== Chlorocebus sabaeus MCU – Mitochondrial calcium uniporter [A0A0D9R8B5] ==

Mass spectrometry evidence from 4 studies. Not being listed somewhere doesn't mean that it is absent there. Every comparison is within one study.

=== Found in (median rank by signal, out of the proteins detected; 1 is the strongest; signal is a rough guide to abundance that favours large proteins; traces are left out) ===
• COS-7 cells; no. 2800 of 7900 (1 study)
• Vero E6 cells (Chlorocebus sabaeus with Severe acute respiratory syndrome coronavirus 2); no. 2200 of 4400 (3 studies, 2000 to 3000)
• Vero E6 cells; no. 3100 of 6100 (1 study)